Small molecules identified in almond-flavoured milk drink by LC-MS/MS

An almond-flavoured milk drink was frozen, extracted with ethanol and analysed by reverse-phase liquid chromatography with tandem mass spectrometry in positive ion mode. Compounds were named by matching fragmentation spectra to libraries.

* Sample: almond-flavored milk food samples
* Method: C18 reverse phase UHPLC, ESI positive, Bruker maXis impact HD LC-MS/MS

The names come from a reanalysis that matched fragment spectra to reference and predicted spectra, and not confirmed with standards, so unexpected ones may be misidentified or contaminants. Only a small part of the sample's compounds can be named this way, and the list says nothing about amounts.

* Indolelactic acid
* Lumichrome
* Tetrahydroharman-3-carboxylic acid
* Tryptophan
* Tyrosine

Lumichrome forms when riboflavin breaks down in light, which is common in packaged drinks. Tetrahydroharman-3-carboxylic acid is a tetrahydro-β-carboline that arises from tryptophan during food processing.